**XP_003123248.1 – mitochondrial import inner membrane translocase subunit TIM44 in Sus scrofa**

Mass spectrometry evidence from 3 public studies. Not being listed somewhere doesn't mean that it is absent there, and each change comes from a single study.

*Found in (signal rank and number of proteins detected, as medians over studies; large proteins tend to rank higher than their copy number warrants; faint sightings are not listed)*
- heart [rank 600 of 1300 (2 studies, 540 to 660)]
- skeletal muscle [rank 770 of 1400 (1 study)]
- skeletal muscle (thigh) [rank 850 of 1700 (1 study)]
- skeletal muscle (upper arm) [rank 950 of 1600 (1 study)]
- muscle satellite cells [rank 1800 of 2700 (1 study)]

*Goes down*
- skeletal muscle of domestic pigs | DMD exon 52 deletion vs wild type, younger than 1 week | 1.6-fold (n=4)